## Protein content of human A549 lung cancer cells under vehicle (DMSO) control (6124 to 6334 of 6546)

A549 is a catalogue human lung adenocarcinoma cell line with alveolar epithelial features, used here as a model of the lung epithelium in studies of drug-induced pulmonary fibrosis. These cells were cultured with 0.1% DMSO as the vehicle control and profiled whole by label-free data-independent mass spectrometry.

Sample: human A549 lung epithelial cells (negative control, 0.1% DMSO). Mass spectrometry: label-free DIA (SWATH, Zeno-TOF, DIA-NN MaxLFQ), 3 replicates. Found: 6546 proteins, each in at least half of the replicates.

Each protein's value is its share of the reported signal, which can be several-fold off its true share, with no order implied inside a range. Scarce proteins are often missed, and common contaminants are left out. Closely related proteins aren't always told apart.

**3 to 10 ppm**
• A2ML1 – Alpha-2-macroglobulin-like protein 1 [A8K2U0]
• ABCA12 – Glucosylceramide transporter ABCA12 [Q86UK0]
• ABHD15 – Protein ABHD15 [Q6UXT9]
• ABL1 – Tyrosine-protein kinase ABL1 [P00519]
• ACBD4 – Acyl-CoA-binding domain-containing protein 4 [Q8NC06]
• ACOT11 – Acyl-coenzyme A thioesterase 11 [Q8WXI4]
• ADH6 – Alcohol dehydrogenase 6 [P28332]
• ALKBH4 – Alpha-ketoglutarate-dependent dioxygenase alkB homolog 4 [Q9NXW9]
• AMACR – Alpha-methylacyl-CoA racemase [Q9UHK6]
• ANK2 – Ankyrin-2 [Q01484]
• ANKRD13A – Ankyrin repeat domain-containing protein 13A [Q8IZ07]
• ARHGEF5 – Rho guanine nucleotide exchange factor 5 [Q12774]
• ASB1 – Ankyrin repeat and SOCS box protein 1 [Q9Y576]
• ASPHD1 – Aspartate beta-hydroxylase domain-containing protein 1 [Q5U4P2]
• ATF7 – Cyclic AMP-dependent transcription factor ATF-7 [P17544]
• ATG4C – Cysteine protease ATG4C [Q96DT6]
• ATP11B – Phospholipid-transporting ATPase IF [Q9Y2G3]
• B3GNT2 – N-acetyllactosaminide beta-1,3-N-acetylglucosaminyltransferase 2 [Q9NY97]
• B4GALNT1 – Beta-1,4 N-acetylgalactosaminyltransferase 1 [Q00973]
• BBS4 – BBSome complex member BBS4 [Q96RK4]
• BNIP2 – BCL2/adenovirus E1B 19 kDa protein-interacting protein 2 [Q12982]
• BRPF1 – Peregrin [P55201]
• BUD31 – Protein BUD31 homolog [P41223]
• C19orf47 – Uncharacterized protein C19orf47 [Q8N9M1]
• C9orf72 – Guanine nucleotide exchange factor C9orf72 [Q96LT7]
• CALCOCO1 – Calcium-binding and coiled-coil domain-containing protein 1 [Q9P1Z2]
• CCNDBP1 – Cyclin-D1-binding protein 1 [O95273]
• CDK17 – Cyclin-dependent kinase 17 [Q00537]
• CENPU – Centromere protein U [Q71F23]
• CEP170B – Centrosomal protein of 170 kDa protein B [Q9Y4F5]
• CEP350 – Centrosome-associated protein 350 [Q5VT06]
• CES2 – Cocaine esterase [O00748]
• CFD – Complement factor D [P00746]
• CHCHD4 – Mitochondrial intermembrane space import and assembly protein 40 [Q8N4Q1]
• CHFR – E3 ubiquitin-protein ligase CHFR [Q96EP1]
• CHIC2 – Cysteine-rich hydrophobic domain-containing protein 2 [Q9UKJ5]
• CHST14 – Carbohydrate sulfotransferase 14 [Q8NCH0]
• CHST7 – Carbohydrate sulfotransferase 7 [Q9NS84]
• CLCN6 – H(+)/Cl(-) exchange transporter 6 [P51797]
• CLK1 – Dual specificity protein kinase CLK1 [P49759]
• CNST – Consortin [Q6PJW8]
• COBLL1 – Cordon-bleu protein-like 1 [Q53SF7]
• COL12A1 – Collagen alpha-1(XII) chain [Q99715]
• CPNE7 – Copine-7 [Q9UBL6]
• CRYBG2 – Beta/gamma crystallin domain-containing protein 2 [Q8N1P7]
• CSGALNACT2 – Chondroitin sulfate N-acetylgalactosaminyltransferase 2 [Q8N6G5]
• CYBC1 – Cytochrome b-245 chaperone 1 [Q9BQA9]
• DCUN1D3 – DCN1-like protein 3 [Q8IWE4]
• DEPDC7 – DEP domain-containing protein 7 [Q96QD5]
• DGKZ – Diacylglycerol kinase zeta [Q13574]
• DHRS11 – Dehydrogenase/reductase SDR family member 11 [Q6UWP2]
• DIAPH3 – Protein diaphanous homolog 3 [Q9NSV4]
• DNAJC25 – DnaJ homolog subfamily C member 25 [Q9H1X3]
• DSC2 – Desmocollin-2 [Q02487]
• DTNA – Dystrobrevin alpha [Q9Y4J8]
• DTX3 – Probable E3 ubiquitin-protein ligase DTX3 [Q8N9I9]
• EFR3B – Protein EFR3 homolog B [Q9Y2G0]
• ELF2 – ETS-related transcription factor Elf-2 [Q15723]
• EP400 – E1A-binding protein p400 [Q96L91]
• ESCO2 – N-acetyltransferase ESCO2 [Q56NI9]
• FA2H – Fatty acid 2-hydroxylase [Q7L5A8]
• FAM185A – Protein FAM185A [Q8N0U4]
• FAM83G – Protein FAM83G [A6ND36]
• FARP2 – FERM, ARHGEF and pleckstrin domain-containing protein 2 [O94887]
• FBXO45 – F-box/SPRY domain-containing protein 1 [P0C2W1]
• FBXW8 – F-box/WD repeat-containing protein 8 [Q8N3Y1]
• FEM1B – Protein fem-1 homolog B [Q9UK73]
• FGFR1 – Fibroblast growth factor receptor 1 [P11362]
• FIG4 – Polyphosphoinositide phosphatase [Q92562]
• FPGS – Folylpolyglutamate synthase, mitochondrial [Q05932]
• GATAD1 – GATA zinc finger domain-containing protein 1 [Q8WUU5]
• GBP1 – Guanylate-binding protein 1 [P32455]
• GIGYF1 – GRB10-interacting GYF protein 1 [O75420]
• GK – Glycerol kinase [P32189]
• GON4L – GON-4-like protein [Q3T8J9]
• GPD1 – Glycerol-3-phosphate dehydrogenase [NAD(+)], cytoplasmic [P21695]
• GSTCD – Glutathione S-transferase C-terminal domain-containing protein [Q8NEC7]
• HELZ – Probable helicase with zinc finger domain [P42694]
• HGFAC – Hepatocyte growth factor activator serine protease [Q04756]
• HOOK2 – Protein Hook homolog 2 [Q96ED9]
• ICMT – Protein-S-isoprenylcysteine O-methyltransferase [O60725]
• IDUA – Alpha-L-iduronidase [P35475]
• IFIT1 – Antiviral innate immune response effector IFIT1 [P09914]
• IGFBP1 – Insulin-like growth factor-binding protein 1 [P08833]
• IRF5 – Interferon regulatory factor 5 [Q13568]
• ITPR2 – Inositol 1,4,5-trisphosphate-gated calcium channel ITPR2 [Q14571]
• JAG1 – Protein jagged-1 [P78504]
• KATNA1 – Katanin p60 ATPase-containing subunit A1 [O75449]
• KBTBD6 – Kelch repeat and BTB domain-containing protein 6 [Q86V97]
• KCTD18 – BTB/POZ domain-containing protein KCTD18 [Q6PI47]
• KDM1B – Lysine-specific histone demethylase 2 [Q8NB78]
• KPTN – KICSTOR complex protein kaptin [Q9Y664]
• KRIT1 – Krev interaction trapped protein 1 [O00522]
• LDHD – Probable D-lactate dehydrogenase, mitochondrial [Q86WU2]
• LGALS7 – Galectin-7 [P47929]
• LIPT2 – Octanoyl-[acyl-carrier-protein]:protein N-octanoyltransferase LIPT2, mitochondrial [A6NK58]
• LYRM7 – Complex III assembly factor LYRM7 [Q5U5X0]
• MAF1 – Repressor of RNA polymerase III transcription MAF1 homolog [Q9H063]
• MAGI1 – Membrane-associated guanylate kinase, WW and PDZ domain-containing protein 1 [Q96QZ7]
• MAP3K21 – Mitogen-activated protein kinase kinase kinase 21 [Q5TCX8]
• MAP7D1 – MAP7 domain-containing protein 1 [Q3KQU3]
• MAT1A – S-adenosylmethionine synthase isoform type-1 [Q00266]
• MED30 – Mediator of RNA polymerase II transcription subunit 30 [Q96HR3]
• MFSD6 – Major facilitator superfamily domain-containing protein 6 [Q6ZSS7]
• MGA – MAX gene-associated protein [Q8IWI9]
• MIS12 – Protein MIS12 homolog [Q9H081]
• MNAT1 – CDK-activating kinase assembly factor MAT1 [P51948]
• MREG – Melanoregulin [Q8N565]
• MROH1 – Maestro heat-like repeat-containing protein family member 1 [Q8NDA8]
• MTARC1 – Mitochondrial amidoxime-reducing component 1 [Q5VT66]
• MTFR2 – Mitochondrial fission regulator 2 [Q6P444]
• NAA16 – N-alpha-acetyltransferase 16, NatA auxiliary subunit [Q6N069]
• NAA80 – N-alpha-acetyltransferase 80 [Q93015]
• NAT9 – Alpha/beta-tubulin-N-acetyltransferase 9 [Q9BTE0]
• NEURL4 – Neuralized-like protein 4 [Q96JN8]
• NR2F6 – Nuclear receptor subfamily 2 group F member 6 [P10588]
• NTAN1 – Protein N-terminal asparagine amidohydrolase [Q96AB6]
• NUDT12 – NAD-capped RNA hydrolase NUDT12 [Q9BQG2]
• NUS1 – Dehydrodolichyl diphosphate synthase complex subunit NUS1 [Q96E22]
• OBSL1 – Obscurin-like protein 1 [O75147]
• OFD1 – Centriole and centriolar satellite protein OFD1 [O75665]
• OPN3 – Opsin-3 [Q9H1Y3]
• P4HTM – Transmembrane prolyl 4-hydroxylase [Q9NXG6]
• PAM – Peptidyl-glycine alpha-amidating monooxygenase [P19021]
• PBX1 – Pre-B-cell leukemia transcription factor 1 [P40424]
• PCDHA4 – Protocadherin alpha-4 [Q9UN74]
• PEAK1 – Inactive tyrosine-protein kinase PEAK1 [Q9H792]
• PHACTR2 – Phosphatase and actin regulator 2 [O75167]
• PIK3R1 – Phosphatidylinositol 3-kinase regulatory subunit alpha [P27986]
• PLCD1 – 1-phosphatidylinositol 4,5-bisphosphate phosphodiesterase delta-1 [P51178]
• PLXNA1 – Plexin-A1 [Q9UIW2]
• PLXNB1 – Plexin-B1 [O43157]
• POM121 – Nuclear envelope pore membrane protein POM 121 [Q96HA1]
• PPTC7 – Protein phosphatase PTC7 homolog [Q8NI37]
• PRKCE – Protein kinase C epsilon type [Q02156]
• PRKCZ – Protein kinase C zeta type [Q05513]
• PRSS53 – Serine protease 53 [Q2L4Q9]
• PTPRS – Receptor-type tyrosine-protein phosphatase S [Q13332]
• R3HCC1L – Coiled-coil domain-containing protein R3HCC1L [Q7Z5L2]
• RAB38 – Ras-related protein Rab-38 [P57729]
• RASSF6 – Ras association domain-containing protein 6 [Q6ZTQ3]
• RBPJ – Recombining binding protein suppressor of hairless [Q06330]
• RFX5 – DNA-binding protein RFX5 [P48382]
• RGS10 – Regulator of G-protein signaling 10 [O43665]
• RHBDD3 – Rhomboid domain-containing protein 3 [Q9Y3P4]
• RPS4Y1 – Small ribosomal subunit protein eS4, Y isoform 1 [P22090]
• RSBN1L – Lysine-specific demethylase RSBN1L [Q6PCB5]
• RSRC2 – Arginine/serine-rich coiled-coil protein 2 [Q7L4I2]
• SARAF – Store-operated calcium entry-associated regulatory factor [Q96BY9]
• SCAPER – S phase cyclin A-associated protein in the endoplasmic reticulum [Q9BY12]
• SEL1L3 – Protein sel-1 homolog 3 [Q68CR1]
• SIN3B – Paired amphipathic helix protein Sin3b [O75182]
• SINHCAF – SIN3-HDAC complex-associated factor [Q9NP50]
• SIPA1L1 – Signal-induced proliferation-associated 1-like protein 1 [O43166]
• SLC11A2 – Natural resistance-associated macrophage protein 2 [P49281]
• SLC25A21 – Mitochondrial 2-oxodicarboxylate carrier [Q9BQT8]
• SLC29A2 – Equilibrative nucleoside transporter 2 [Q14542]
• SLC2A13 – Proton myo-inositol cotransporter [Q96QE2]
• SLC31A1 – High affinity copper uptake protein 1 [O15431]
• SLC39A8 – Metal cation symporter ZIP8 [Q9C0K1]
• SLC46A1 – Proton-coupled folate transporter [Q96NT5]
• SLC9A1 – Sodium/hydrogen exchanger 1 [P19634]
• SNAP25 – Synaptosomal-associated protein 25 [P60880]
• SNCG – Gamma-synuclein [O76070]
• SNX13 – Sorting nexin-13 [Q9Y5W8]
• SNX19 – Sorting nexin-19 [Q92543]
• SPAG7 – Sperm-associated antigen 7 [O75391]
• SPATA18 – Mitochondria-eating protein [Q8TC71]
• SPG11 – Spatacsin [Q96JI7]
• SPPL2B – Signal peptide peptidase-like 2B [Q8TCT7]
• SPRY4 – Protein sprouty homolog 4 [Q9C004]
• SPTBN2 – Spectrin beta chain, non-erythrocytic 2 [O15020]
• SRA1 – Steroid receptor RNA activator 1 [Q9HD15]
• SRPX – Sushi repeat-containing protein SRPX [P78539]
• ST3GAL5 – Lactosylceramide alpha-2,3-sialyltransferase [Q9UNP4]
• STARD3 – StAR-related lipid transfer protein 3 [Q14849]
• STK25 – Serine/threonine-protein kinase 25 [O00506]
• TAF8 – Transcription initiation factor TFIID subunit 8 [Q7Z7C8]
• TANC2 – Protein TANC2 [Q9HCD6]
• TANGO2 – Transport and Golgi organization protein 2 homolog [Q6ICL3]
• TBC1D25 – TBC1 domain family member 25 [Q3MII6]
• TBCEL – Tubulin-specific chaperone cofactor E-like protein [Q5QJ74]
• TECPR2 – Tectonin beta-propeller repeat-containing protein 2 [O15040]
• TERF1 – Telomeric repeat-binding factor 1 [P54274]
• TIMM8A – Mitochondrial import inner membrane translocase subunit Tim8 A [O60220]
• TIMP3 – Metalloproteinase inhibitor 3 [P35625]
• TJP2 – Tight junction protein 2 [Q9UDY2]
• TMEM132A – Transmembrane protein 132A [Q24JP5]
• TMEM175 – Endosomal/lysosomal proton channel TMEM175 [Q9BSA9]
• TMEM181 – Transmembrane protein 181 [Q9P2C4]
• TMEM248 – Transmembrane protein 248 [Q9NWD8]
• TMEM63A – Mechanosensitive cation channel TMEM63A [O94886]
• TNS4 – Tensin-4 [Q8IZW8]
• TOP3A – DNA topoisomerase 3-alpha [Q13472]
• TOR2A – Torsin-2A [Q5JU69]
• TRAF7 – E3 ubiquitin-protein ligase TRAF7 [Q6Q0C0]
• TRPC4AP – Short transient receptor potential channel 4-associated protein [Q8TEL6]
• TUBGCP6 – Gamma-tubulin complex component 6 [Q96RT7]
• UBE2F – NEDD8-conjugating enzyme UBE2F [Q969M7]
• UBL3 – Ubiquitin-like protein 3 [O95164]
• ULBP2 – UL16-binding protein 2 [Q9BZM5]
• UQCC6 – Ubiquinol-cytochrome c reductase complex assembly factor 6 [Q69YU5]
• VPS13D – Intermembrane lipid transfer protein VPS13D [Q5THJ4]
• VPS37B – Vacuolar protein sorting-associated protein 37B [Q9H9H4]
• WDFY3 – WD repeat and FYVE domain-containing protein 3 [Q8IZQ1]
• WDR24 – GATOR2 complex protein WDR24 [Q96S15]
• WDSUB1 – WD repeat, SAM and U-box domain-containing protein 1 [Q8N9V3]
• YAE1 – Protein YAE1 homolog [Q9NRH1]
• ZNF217 – Zinc finger protein 217 [O75362]
• ZNF574 – Zinc finger protein 574 [Q6ZN55]
• ZNF667 – Zinc finger protein 667 [Q5HYK9]